Cell division protein FtsZ 1 (ftsZ1), Haloferax volcanii

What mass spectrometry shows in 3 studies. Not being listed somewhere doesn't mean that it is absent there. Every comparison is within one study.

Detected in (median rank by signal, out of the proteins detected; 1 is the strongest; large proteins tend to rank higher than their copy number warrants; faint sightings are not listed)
- cultured cells: no. 200 of 2100 (2 studies, 130 to 280)

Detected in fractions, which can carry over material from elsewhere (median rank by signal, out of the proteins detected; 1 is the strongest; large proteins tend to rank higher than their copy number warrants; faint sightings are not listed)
- cultured cells, soluble fraction: no. 240 of 2200 (1 study)
- cultured cells, membranes: no. 440 of 2200 (1 study)